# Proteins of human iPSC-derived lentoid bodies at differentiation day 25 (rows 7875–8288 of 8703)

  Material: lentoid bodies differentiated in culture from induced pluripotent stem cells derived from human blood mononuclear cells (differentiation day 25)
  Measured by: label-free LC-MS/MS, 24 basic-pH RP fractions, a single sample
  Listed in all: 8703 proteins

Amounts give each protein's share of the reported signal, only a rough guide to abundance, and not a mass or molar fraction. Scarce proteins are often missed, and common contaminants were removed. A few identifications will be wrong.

| Gene | Name | Amount (ppm) |
| --- | --- | --- |
| G6PC3 | Glucose-6-phosphatase 3 | 1.3 |
| WDR62 | WD repeat-containing protein 62 | 1.3 |
| GNB5 | Guanine nucleotide-binding protein subunit beta-5 | 1.3 |
| SECISBP2 | Selenocysteine insertion sequence-binding protein 2 | 1.3 |
| CASP8AP2 | CASP8-associated protein 2 | 1.3 |
| UPF3A | Regulator of nonsense transcripts 3A | 1.3 |
| BRI3BP | BRI3-binding protein | 1.3 |
| RCSD1 | CapZ-interacting protein | 1.3 |
| RSPO2 | R-spondin-2 | 1.3 |
| RHBDD1 | Rhomboid-related protein 4 | 1.3 |
| BCL3 | B-cell lymphoma 3 protein | 1.3 |
| NDNF | Protein NDNF | 1.3 |
| CUEDC2 | CUE domain-containing protein 2 | 1.3 |
| IREB2 | Iron-responsive element-binding protein 2 | 1.3 |
| RNF5 | E3 ubiquitin-protein ligase RNF5 | 1.3 |
| TATDN2 | 3'-5' RNA nuclease TATDN2 | 1.3 |
| CD55 | Complement decay-accelerating factor | 1.3 |
| CREM | cAMP-responsive element modulator | 1.3 |
| GATA6 | Transcription factor GATA-6 | 1.3 |
| ZNF664 | Zinc finger protein 664 | 1.3 |
| KLHDC3 | Kelch domain-containing protein 3 | 1.3 |
| FZR1 | Fizzy-related protein homolog | 1.3 |
| LPIN2 | Phosphatidate phosphatase LPIN2 | 1.3 |
| NME6 | Nucleoside diphosphate kinase 6 | 1.3 |
| MKS1 | Tectonic-like complex member MKS1 | 1.3 |
| SYTL5 | Synaptotagmin-like protein 5 | 1.3 |
| FBXO44 | F-box only protein 44 | 1.3 |
| RAD51 | DNA repair protein RAD51 homolog 1 | 1.3 |
| MYRF | Myelin regulatory factor | 1.3 |
| ZBTB48 | Zinc finger and BTB domain-containing protein 48 | 1.3 |
| DACT1 | Dapper homolog 1 | 1.3 |
| CCP110 | Centriolar coiled-coil protein of 110 kDa | 1.3 |
| APOBEC3G | DNA dC->dU-editing enzyme APOBEC-3G | 1.3 |
| MELK | Maternal embryonic leucine zipper kinase | 1.2 |
| MIER3 | Mesoderm induction early response protein 3 | 1.2 |
| PIAS3 | E3 SUMO-protein ligase PIAS3 | 1.2 |
| WDR83 | WD repeat domain-containing protein 83 | 1.2 |
| ZNF414 | Zinc finger protein 414 | 1.2 |
| CTSV | Cathepsin L2 | 1.2 |
| DENND5A | DENN domain-containing protein 5A | 1.2 |
| DNAL4 | Dynein axonemal light chain 4 | 1.2 |
| STMN2 | Stathmin-2 | 1.2 |
| RASSF1 | Ras association domain-containing protein 1 | 1.2 |
| SERINC3 | Serine incorporator 3 | 1.2 |
| ALKBH1 | Nucleic acid dioxygenase ALKBH1 | 1.2 |
| MCUR1 | Mitochondrial calcium uniporter regulator 1 | 1.2 |
| GPR108 | Protein GPR108 | 1.2 |
| AMMECR1L | AMMECR1-like protein | 1.2 |
| POLD4 | DNA polymerase delta subunit 4 | 1.2 |
| ICA1 | Islet cell autoantigen 1 | 1.2 |
| RAD18 | E3 ubiquitin-protein ligase RAD18 | 1.2 |
| TPCN2 | Two pore channel protein 2 | 1.2 |
| HCFC2 | Host cell factor 2 | 1.2 |
| SLC25A25 | Mitochondrial adenyl nucleotide antiporter SLC25A25 | 1.2 |
| MAP9 | Microtubule-associated protein 9 | 1.2 |
| TBCCD1 | TBCC domain-containing protein 1 | 1.2 |
| KIF21B | Kinesin-like protein KIF21B | 1.2 |
| LYRM2 | LYR motif-containing protein 2 | 1.2 |
| NAAA | N-acylethanolamine-hydrolyzing acid amidase | 1.2 |
| FANCD2 | Fanconi anemia group D2 protein | 1.2 |
| SMYD4 | Protein-lysine N-methyltransferase SMYD4 | 1.2 |
| DHRS13 | Dehydrogenase/reductase SDR family member 13 | 1.2 |
| CADPS | Calcium-dependent secretion activator 1 | 1.2 |
| ZNF555 | Zinc finger protein 555 | 1.2 |
| KCTD6 | BTB/POZ domain-containing protein KCTD6 | 1.2 |
| ANKRD49 | Ankyrin repeat domain-containing protein 49 | 1.2 |
| DDR1 | Epithelial discoidin domain-containing receptor 1 | 1.2 |
| BCORL1 | BCL-6 corepressor-like protein 1 | 1.2 |
| SLC25A23 | Mitochondrial adenyl nucleotide antiporter SLC25A23 | 1.2 |
| CKS2 | Cyclin-dependent kinases regulatory subunit 2 | 1.2 |
| PCDHB16 | Protocadherin beta-16 | 1.2 |
| HEG1 | Protein HEG homolog 1 | 1.2 |
| RHOJ | Rho-related GTP-binding protein RhoJ | 1.2 |
| SAMD14 | Sterile alpha motif domain-containing protein 14 | 1.2 |
| PACSIN1 | Protein kinase C and casein kinase substrate in neurons protein 1 | 1.2 |
| TSPYL2 | Testis-specific Y-encoded-like protein 2 | 1.2 |
| MCF2L | Guanine nucleotide exchange factor DBS | 1.2 |
| CTSO | Cathepsin O | 1.2 |
| DDX60L | Probable ATP-dependent RNA helicase DDX60-like | 1.2 |
| ZNF689 | Zinc finger protein 689 | 1.2 |
| CTSF | Cathepsin F | 1.2 |
| RAB3A | Ras-related protein Rab-3A | 1.2 |
| BUB1B | Mitotic checkpoint serine/threonine-protein kinase BUB1 beta | 1.2 |
| EGR2 | E3 SUMO-protein ligase EGR2 | 1.2 |
| GPN2 | GPN-loop GTPase 2 | 1.2 |
| CNNM4 | Metal transporter CNNM4 | 1.2 |
| CA8 | Carbonic anhydrase-related protein | 1.2 |
| CALB2 | Calretinin | 1.2 |
| KIAA1549 | UPF0606 protein KIAA1549 | 1.1 |
| BCLAF3 | BCLAF1 and THRAP3 family member 3 | 1.1 |
| ALKBH2 | DNA oxidative demethylase ALKBH2 | 1.1 |
| HPS1 | BLOC-3 complex member HPS1 | 1.1 |
| DUSP7 | Dual specificity protein phosphatase 7 | 1.1 |
| APLNR | Apelin receptor | 1.1 |
| RPP14 | Ribonuclease P protein subunit p14 | 1.1 |
| UBL3 | Ubiquitin-like protein 3 | 1.1 |
| CTSS | Cathepsin S | 1.1 |
| PPP1R35 | Protein phosphatase 1 regulatory subunit 35 | 1.1 |
| KNSTRN | Small kinetochore-associated protein | 1.1 |
| RUNX1T1 | Protein CBFA2T1 | 1.1 |
| PYROXD2 | Pyridine nucleotide-disulfide oxidoreductase domain-containing protein 2 | 1.1 |
| COQ7 | NADPH-dependent 3-demethoxyubiquinone 3-hydroxylase, mitochondrial | 1.1 |
| HDAC5 | Histone deacetylase 5 | 1.1 |
| TGIF2 | Homeobox protein TGIF2 | 1.1 |
| TMEM143 | Transmembrane protein 143 | 1.1 |
| CRIM1 | Cysteine-rich motor neuron 1 protein | 1.1 |
| TXNDC16 | Thioredoxin domain-containing protein 16 | 1.1 |
| ZNF813/ZNF765/ZNF468/… | Zinc finger protein 813 | 1.1 |
| LTBR | Tumor necrosis factor receptor superfamily member 3 | 1.1 |
| S100PBP | S100P-binding protein | 1.1 |
| MYLK3 | Myosin light chain kinase 3 | 1.1 |
| ADGRL3 | Adhesion G protein-coupled receptor L3 | 1.1 |
| CNNM2 | Metal transporter CNNM2 | 1.1 |
| SLC35C2 | Solute carrier family 35 member C2 | 1.1 |
| VCPKMT | Protein N-lysine methyltransferase METTL21D | 1.1 |
| TTC7A | Tetratricopeptide repeat protein 7A | 1.1 |
| TRIM62 | E3 ubiquitin-protein ligase TRIM62 | 1.1 |
| GNG4 | Guanine nucleotide-binding protein G(I)/G(S)/G(O) subunit gamma-4 | 1.1 |
| HKDC1 | Hexokinase HKDC1 | 1.1 |
| SLC47A1 | Multidrug and toxin extrusion protein 1 | 1.1 |
| C2CD4C | C2 calcium-dependent domain-containing protein 4C | 1.1 |
| SLX4 | Structure-specific endonuclease subunit SLX4 | 1.1 |
| CASP4 | Caspase-4 | 1.1 |
| IFIH1 | Interferon-induced helicase C domain-containing protein 1 | 1.1 |
| BCL2 | Apoptosis regulator Bcl-2 | 1.1 |
| TM7SF2 | Delta(14)-sterol reductase TM7SF2 | 1.1 |
| PABIR1 | PPP2R1A-PPP2R2A-interacting phosphatase regulator 1 | 1.1 |
| POLE2 | DNA polymerase epsilon subunit 2 | 1.1 |
| CCDC9B | Coiled-coil domain-containing protein 9B | 1.1 |
| KDELR1 | ER lumen protein-retaining receptor 1 | 1.1 |
| LPAR1 | Lysophosphatidic acid receptor 1 | 1.1 |
| PARP12 | Protein mono-ADP-ribosyltransferase PARP12 | 1.1 |
| STK32C | Serine/threonine-protein kinase 32C | 1.1 |
| B4GALT3 | Beta-1,4-galactosyltransferase 3 | 1.1 |
| CHN2 | Beta-chimaerin | 1.1 |
| ADGRL4 | Adhesion G protein-coupled receptor L4 | 1.1 |
| ANO4 | Anoctamin-4 | 1.1 |
| DIO3 | Thyroxine 5-deiodinase | 1.1 |
| SLC37A1 | Glucose-6-phosphate exchanger SLC37A1 | 1.1 |
| SHPRH | E3 ubiquitin-protein ligase SHPRH | 1.1 |
| SLC7A8 | Large neutral amino acids transporter small subunit 2 | 1.1 |
| DCUN1D4 | DCN1-like protein 4 | 1.1 |
| FIGNL1 | Fidgetin-like protein 1 | 1.1 |
| MBD5 | Methyl-CpG-binding domain protein 5 | 1.1 |
| CHDH | Choline dehydrogenase, mitochondrial | 1.1 |
| C1orf21 | Uncharacterized protein C1orf21 | 1.1 |
| OLFML2A | Olfactomedin-like protein 2A | 1.1 |
| ANKRD10 | Ankyrin repeat domain-containing protein 10 | 1.1 |
| CYBA | Cytochrome b-245 light chain | 1.1 |
| ATP6V0A4 | V-type proton ATPase 116 kDa subunit a 4 | 1.1 |
| FCF1 | rRNA-processing protein FCF1 homolog | 1.1 |
| VPS9D1 | VPS9 domain-containing protein 1 | 1.1 |
| MAX | Protein max | 1.1 |
| SSNA1 | Microtubule nucleation factor SSNA1 | 1.1 |
| APLF | Aprataxin and PNK-like factor | 1.1 |
| ZBTB39 | Zinc finger and BTB domain-containing protein 39 | 1.1 |
| RAP1GAP | Rap1 GTPase-activating protein 1 | 1.1 |
| NHSL3 | NHS-like protein 3 | 1.1 |
| TFDP2 | Transcription factor Dp-2 | 1.1 |
| FBXO46 | F-box only protein 46 | 1.1 |
| ACHE | Acetylcholinesterase | 1.1 |
| ASF1B | Histone chaperone ASF1B | 1 |
| KRBA1 | Protein KRBA1 | 1 |
| CARD6 | Caspase recruitment domain-containing protein 6 | 1 |
| TIE1 | Tyrosine-protein kinase receptor Tie-1 | 1 |
| PRPH | Peripherin | 1 |
| ADAM15 | Disintegrin and metalloproteinase domain-containing protein 15 | 1 |
| FAM174A | Membrane protein FAM174A | 1 |
| SASS6 | Spindle assembly abnormal protein 6 homolog | 1 |
| PKN3 | Serine/threonine-protein kinase N3 | 1 |
| SCG2 | Secretogranin-2 | 1 |
| PTK2B | Protein-tyrosine kinase 2-beta | 1 |
| PCSK6 | Proprotein convertase subtilisin/kexin type 6 | 1 |
| CASP9 | Caspase-9 | 1 |
| ERRFI1 | ERBB receptor feedback inhibitor 1 | 1 |
| MMP28 | Matrix metalloproteinase-28 | 1 |
| SAMD9 | Sterile alpha motif domain-containing protein 9 | 1 |
| RADIL | Ras-associating and dilute domain-containing protein | 1 |
| FZD6 | Frizzled-6 | 1 |
| CETN3 | Centrin-3 | 1 |
| MCPH1 | Microcephalin | 1 |
| TYSND1 | Peroxisomal leader peptide-processing protease | 1 |
| PASK | PAS domain-containing serine/threonine-protein kinase | 1 |
| DPH7 | Diphthine methyltransferase | 1 |
| PNMA8B | Paraneoplastic antigen-like protein 8B | 1 |
| SGSM3 | Small G protein signaling modulator 3 | 1 |
| C22orf34 | nxp:NX_Q6ZV56-3#C22orf34#Uncharacterized protein C22orf34 isoform Iso 3 | 1 |
| PLEKHA7 | Pleckstrin homology domain-containing family A member 7 | 1 |
| ZNF467 | Zinc finger protein 467 | 1 |
| R3HDM2 | R3H domain-containing protein 2 | 1 |
| TNK2 | Activated CDC42 kinase 1 | 1 |
| RNF145 | RING finger protein 145 | 1 |
| ICE2 | Little elongation complex subunit 2 | 1 |
| VEGFC | Vascular endothelial growth factor C | 1 |
| CSRNP2/CSRNP3 | Cysteine/serine-rich nuclear protein 2 | 1 |
| AMD1 | S-adenosylmethionine decarboxylase proenzyme | 1 |
| COP1 | E3 ubiquitin-protein ligase COP1 | 1 |
| REN | Renin | 1 |
| KAZN | Kazrin | 1 |
| NELL2 | Protein kinase C-binding protein NELL2 | 1 |
| PTP4A3 | Protein tyrosine phosphatase type IVA 3 | 1 |
| ZKSCAN4 | Zinc finger protein with KRAB and SCAN domains 4 | 1 |
| ATRNL1 | Attractin-like protein 1 | 1 |
| BRWD3 | Bromodomain and WD repeat-containing protein 3 | 0.99 |
| TBC1D2 | TBC1 domain family member 2A | 0.99 |
| MED22 | Mediator of RNA polymerase II transcription subunit 22 | 0.99 |
| FEM1A | Protein fem-1 homolog A | 0.99 |
| TMEM129 | E3 ubiquitin-protein ligase TM129 | 0.98 |
| ZCRB1 | Zinc finger CCHC-type and RNA-binding motif-containing protein 1 | 0.98 |
| GTF2IRD2/GTF2IRD2B | General transcription factor II-I repeat domain-containing protein 2A | 0.98 |
| TDRKH | Tudor and KH domain-containing protein | 0.98 |
| ABCG2 | Broad substrate specificity ATP-binding cassette transporter ABCG2 | 0.97 |
| IVL | Involucrin | 0.97 |
| LYZ | Lysozyme C | 0.97 |
| CCDC28A | Coiled-coil domain-containing protein 28A | 0.97 |
| SLC12A6 | Solute carrier family 12 member 6 | 0.97 |
| CENPU | Centromere protein U | 0.97 |
| ANXA8L1/ANXA8 | Annexin A8-like protein 1 | 0.97 |
| SLC26A6 | Solute carrier family 26 member 6 | 0.97 |
| JUN | Transcription factor Jun | 0.97 |
| ZNF624 | Zinc finger protein 624 | 0.96 |
| TIMM10B | Mitochondrial import inner membrane translocase subunit Tim10 B | 0.96 |
| PAGR1 | PAXIP1-associated glutamate-rich protein 1 | 0.96 |
| SLFN11 | Schlafen family member 11 | 0.96 |
| TAB3 | TGF-beta-activated kinase 1 and MAP3K7-binding protein 3 | 0.95 |
| INTS6L | Integrator complex subunit 6-like | 0.95 |
| CPS1 | Carbamoyl-phosphate synthase [ammonia], mitochondrial | 0.95 |
| TFEB | Transcription factor EB | 0.95 |
| PRDM15 | PR domain zinc finger protein 15 | 0.95 |
| ANGPT1 | Angiopoietin-1 | 0.95 |
| COL23A1 | Collagen alpha-1(XXIII) chain | 0.95 |
| NUDT6 | Nucleoside diphosphate-linked moiety X motif 6 | 0.95 |
| ALKBH6 | Probable RNA/DNA demethylase ALKBH6 | 0.95 |
| DLG4 | Disks large homolog 4 | 0.95 |
| DET1 | DET1 homolog | 0.94 |
| ZNF35 | Zinc finger protein 35 | 0.94 |
| LIN7A | Protein lin-7 homolog A | 0.94 |
| EPB41L4A | Band 4.1-like protein 4A | 0.94 |
| MAP7 | Ensconsin | 0.94 |
| TFAP2C | Transcription factor AP-2 gamma | 0.94 |
| LEPROT | Leptin receptor gene-related protein | 0.94 |
| SHE | SH2 domain-containing adapter protein E | 0.94 |
| AZI2 | 5-azacytidine-induced protein 2 | 0.94 |
| THBD | Thrombomodulin | 0.94 |
| ABHD17A | Alpha/beta hydrolase domain-containing protein 17A | 0.94 |
| PTPN6 | Tyrosine-protein phosphatase non-receptor type 6 | 0.94 |
| SHB | SH2 domain-containing adapter protein B | 0.93 |
| NDFIP2 | NEDD4 family-interacting protein 2 | 0.93 |
| ASGR1 | Asialoglycoprotein receptor 1 | 0.93 |
| ZNF608 | Zinc finger protein 608 | 0.93 |
| XPA | DNA repair protein complementing XP-A cells | 0.93 |
| SNRNP48 | U11/U12 small nuclear ribonucleoprotein 48 kDa protein | 0.93 |
| FLT4 | Vascular endothelial growth factor receptor 3 | 0.93 |
| MOCS1 | Molybdenum cofactor biosynthesis protein 1 | 0.93 |
| ZNF354C | Zinc finger protein 354C | 0.93 |
| BOC | Brother of CDO | 0.92 |
| LEPROTL1 | Leptin receptor overlapping transcript-like 1 | 0.92 |
| PLCE1 | 1-phosphatidylinositol 4,5-bisphosphate phosphodiesterase epsilon-1 | 0.92 |
| TK2 | Thymidine kinase 2, mitochondrial | 0.92 |
| MEF2A | Myocyte-specific enhancer factor 2A | 0.92 |
| SNAPC3 | snRNA-activating protein complex subunit 3 | 0.92 |
| SLC19A3 | Thiamine transporter 2 | 0.92 |
| TUSC1 | Tumor suppressor candidate gene 1 protein | 0.91 |
| ELP5 | Elongator complex protein 5 | 0.91 |
| EMID1 | EMI domain-containing protein 1 | 0.91 |
| GNG7 | Guanine nucleotide-binding protein G(I)/G(S)/G(O) subunit gamma-7 | 0.91 |
| HACD1 | Very-long-chain (3R)-3-hydroxyacyl-CoA dehydratase 1 | 0.91 |
| MAP7D3 | MAP7 domain-containing protein 3 | 0.91 |
| RMI1 | RecQ-mediated genome instability protein 1 | 0.91 |
| LAD1 | Ladinin-1 | 0.91 |
| ING5/ING4 | Inhibitor of growth protein 5 | 0.91 |
| CLMN | Calmin | 0.91 |
| TTC14 | Tetratricopeptide repeat protein 14 | 0.9 |
| GZF1 | GDNF-inducible zinc finger protein 1 | 0.9 |
| BRPF3 | Bromodomain and PHD finger-containing protein 3 | 0.9 |
| ORAI1 | Calcium release-activated calcium channel protein 1 | 0.9 |
| CERK | Ceramide kinase | 0.89 |
| GGNBP2 | Gametogenetin-binding protein 2 | 0.89 |
| CCHCR1 | Coiled-coil alpha-helical rod protein 1 | 0.89 |
| ZNF268 | Zinc finger protein 268 | 0.89 |
| LRRC4B | Leucine-rich repeat-containing protein 4B | 0.89 |
| ZNRF2 | E3 ubiquitin-protein ligase ZNRF2 | 0.89 |
| KAT6A | Histone acetyltransferase KAT6A | 0.89 |
| TAF9 | Transcription initiation factor TFIID subunit 9 | 0.89 |
| ZCCHC9 | Zinc finger CCHC domain-containing protein 9 | 0.89 |
| RASGRF1 | Ras-specific guanine nucleotide-releasing factor 1 | 0.88 |
| MMAA | Methylmalonic aciduria type A protein, mitochondrial | 0.88 |
| JARID2 | Protein Jumonji | 0.88 |
| ZNF691 | Zinc finger protein 691 | 0.88 |
| FZD7 | Frizzled-7 | 0.88 |
| MRPS18C | Small ribosomal subunit protein bS18m | 0.88 |
| LYRM1 | LYR motif-containing protein 1 | 0.88 |
| RFLNA | Refilin-A | 0.88 |
| RHBDD3 | Rhomboid domain-containing protein 3 | 0.88 |
| GPBP1L1 | Vasculin-like protein 1 | 0.87 |
| NOA1 | Nitric oxide-associated protein 1 | 0.87 |
| PTN | Pleiotrophin | 0.87 |
| TPGS1 | Tubulin polyglutamylase complex subunit 1 | 0.87 |
| NUS1 | Dehydrodolichyl diphosphate synthase complex subunit NUS1 | 0.87 |
| FAM3A | Protein FAM3A | 0.87 |
| FAM171B | Protein FAM171B | 0.87 |
| NFKBIL1 | NF-kappa-B inhibitor-like protein 1 | 0.87 |
| EBAG9 | Receptor-binding cancer antigen expressed on SiSo cells | 0.87 |
| GTF3C6 | General transcription factor 3C polypeptide 6 | 0.87 |
| PSMB9 | Proteasome subunit beta type-9 | 0.87 |
| ZNF513 | Zinc finger protein 513 | 0.87 |
| ZNF564 | Zinc finger protein 564 | 0.86 |
| KAT14 | Cysteine-rich protein 2-binding protein | 0.86 |
| OXNAD1 | Oxidoreductase NAD-binding domain-containing protein 1 | 0.86 |
| DMTN | Dematin | 0.86 |
| CGREF1 | Cell growth regulator with EF hand domain protein 1 | 0.86 |
| PRR11 | Proline-rich protein 11 | 0.86 |
| PTP4A1 | Protein tyrosine phosphatase type IVA 1 | 0.86 |
| FSTL3 | Follistatin-related protein 3 | 0.86 |
| GTF3A | Transcription factor IIIA | 0.85 |
| TADA2B | Transcriptional adapter 2-beta | 0.85 |
| SPTY2D1 | Protein SPT2 homolog | 0.85 |
| SLC37A4 | Glucose-6-phosphate exchanger SLC37A4 | 0.85 |
| C15orf39 | Uncharacterized protein C15orf39 | 0.85 |
| TPCN1 | Two pore channel protein 1 | 0.84 |
| TBX3 | T-box transcription factor TBX3 | 0.84 |
| SIK2/SIK1 | Serine/threonine-protein kinase SIK2 | 0.84 |
| GNPTAB | N-acetylglucosamine-1-phosphotransferase subunits alpha/beta | 0.84 |
| POLM | DNA-directed DNA/RNA polymerase mu | 0.84 |
| ADAMTS18 | A disintegrin and metalloproteinase with thrombospondin motifs 18 | 0.84 |
| DOT1L | Histone-lysine N-methyltransferase, H3 lysine-79 specific | 0.84 |
| PRMT6 | Protein arginine N-methyltransferase 6 | 0.83 |
| SUSD2 | Sushi domain-containing protein 2 | 0.83 |
| THAP4 | Peroxynitrite isomerase THAP4 | 0.83 |
| PLEKHA4 | Pleckstrin homology domain-containing family A member 4 | 0.83 |
| FAM184A | Protein FAM184A | 0.83 |
| NRBP2 | Nuclear receptor-binding protein 2 | 0.83 |
| SHQ1 | Protein SHQ1 homolog | 0.83 |
| PDGFC | Platelet-derived growth factor C | 0.83 |
| USP42 | Ubiquitin carboxyl-terminal hydrolase 42 | 0.83 |
| ZNF507 | Zinc finger protein 507 | 0.82 |
| CNTRL | Centriolin | 0.82 |
| TAFAZZIN | Tafazzin | 0.82 |
| CCDC141 | Coiled-coil domain-containing protein 141 | 0.82 |
| LZTR1 | Leucine-zipper-like transcriptional regulator 1 | 0.82 |
| RNF169 | E3 ubiquitin-protein ligase RNF169 | 0.82 |
| ZNF669 | Zinc finger protein 669 | 0.82 |
| IFNAR1 | Interferon alpha/beta receptor 1 | 0.81 |
| CD4 | T-cell surface glycoprotein CD4 | 0.81 |
| SDHAF2 | Succinate dehydrogenase assembly factor 2, mitochondrial | 0.81 |
| MID1IP1 | Mid1-interacting protein 1 | 0.81 |
| KLHDC10 | Kelch domain-containing protein 10 | 0.81 |
| PRTG | Protogenin | 0.8 |
| PLPP1 | Phospholipid phosphatase 1 | 0.8 |
| FGD4 | FYVE, RhoGEF and PH domain-containing protein 4 | 0.8 |
| TEP1 | Telomerase protein component 1 | 0.8 |
| LCORL | Ligand-dependent nuclear receptor corepressor-like protein | 0.8 |
| CABLES1 | CDK5 and ABL1 enzyme substrate 1 | 0.8 |
| MFSD3 | Major facilitator superfamily domain-containing protein 3 | 0.8 |
| AGR3 | Anterior gradient protein 3 | 0.79 |
| CEP68 | Centrosomal protein of 68 kDa | 0.79 |
| DOCK2 | Dedicator of cytokinesis protein 2 | 0.79 |
| LPL | Lipoprotein lipase | 0.78 |
| CHST3 | Carbohydrate sulfotransferase 3 | 0.78 |
| EPM2A | Laforin | 0.78 |
| ELAVL2/ELAVL3/ELAVL4 | ELAV-like protein 2 | 0.78 |
| JDP2 | Jun dimerization protein 2 | 0.78 |
| MAGEL2 | MAGE-like protein 2 | 0.78 |
| ST7/ST7L | Suppressor of tumorigenicity 7 protein | 0.78 |
| MTCL1 | Microtubule cross-linking factor 1 | 0.78 |
| JRKL | Jerky protein homolog-like | 0.78 |
| HABP2 | Factor VII-activating protease | 0.78 |
| KMT5A | N-lysine methyltransferase KMT5A | 0.77 |
| PIGN | GPI ethanolamine phosphate transferase 1 | 0.77 |
| STAT5A | Signal transducer and activator of transcription 5A | 0.77 |
| VLDLR | Very low-density lipoprotein receptor | 0.77 |
| ZNF432 | Zinc finger protein 432 | 0.77 |
| TMEM176A | Transmembrane protein 176A | 0.76 |
| MCUB | Calcium uniporter regulatory subunit MCUb, mitochondrial | 0.76 |
| SLC6A9 | Sodium- and chloride-dependent glycine transporter 1 | 0.76 |
| KIAA1958 | Uncharacterized protein KIAA1958 | 0.76 |
| DENND4A | C-myc promoter-binding protein | 0.76 |
| ZC3H6 | Zinc finger CCCH domain-containing protein 6 | 0.76 |
| SH2B1 | SH2B adapter protein 1 | 0.76 |
| SGIP1 | SH3-containing GRB2-like protein 3-interacting protein 1 | 0.76 |
| CEP120 | Centrosomal protein of 120 kDa | 0.75 |
| ZNF93 | Zinc finger protein 93 | 0.75 |
| ADGRF5 | Adhesion G protein-coupled receptor F5 | 0.75 |
| RNF216 | E3 ubiquitin-protein ligase RNF216 | 0.75 |
| MTSS1 | Protein MTSS 1 | 0.75 |
| DNLZ | DNL-type zinc finger protein | 0.75 |
| TSTD2 | Thiosulfate sulfurtransferase/rhodanese-like domain-containing protein 2 | 0.75 |
| CTDSP2 | Carboxy-terminal domain RNA polymerase II polypeptide A small phosphatase 2 | 0.75 |
| C11orf96 | Uncharacterized protein C11orf96 | 0.75 |
| CEP89 | Centrosomal protein of 89 kDa | 0.74 |
| FOXJ2 | Forkhead box protein J2 | 0.74 |
| PHF24 | PHD finger protein 24 | 0.74 |
| GAS6 | Growth arrest-specific protein 6 | 0.74 |
| ZSCAN12 | Zinc finger and SCAN domain-containing protein 12 | 0.74 |
| SAP30L | Histone deacetylase complex subunit SAP30L | 0.74 |
| FAM83B | Protein FAM83B | 0.74 |
| CCDC127 | Coiled-coil domain-containing protein 127 | 0.74 |
| CDK8 | Cyclin-dependent kinase 8 | 0.73 |
| UNKL | Putative E3 ubiquitin-protein ligase UNKL | 0.73 |
| TXNDC11 | Thioredoxin domain-containing protein 11 | 0.73 |
| B3GALNT1 | UDP-GalNAc:beta-1,3-N-acetylgalactosaminyltransferase 1 | 0.73 |
| HOOK1 | Protein Hook homolog 1 | 0.73 |
| ZNF184 | Zinc finger protein 184 | 0.73 |
| NAA80 | N-alpha-acetyltransferase 80 | 0.73 |
| AREL1 | Apoptosis-resistant E3 ubiquitin protein ligase 1 | 0.73 |
| PLEKHG1 | Pleckstrin homology domain-containing family G member 1 | 0.73 |
| SLC25A16 | Solute carrier family 25 member 16 | 0.73 |
| AMMECR1 | Nuclear protein AMMECR1 | 0.72 |
| ANGPT2 | Angiopoietin-2 | 0.72 |
| F10 | Coagulation factor X | 0.72 |
| COLGALT2 | Procollagen galactosyltransferase 2 | 0.72 |
| C2orf69 | Mitochondrial protein C2orf69 | 0.72 |
| PRR36 | Proline-rich protein 36 | 0.72 |
| GAS2L1 | GAS2-like protein 1 | 0.72 |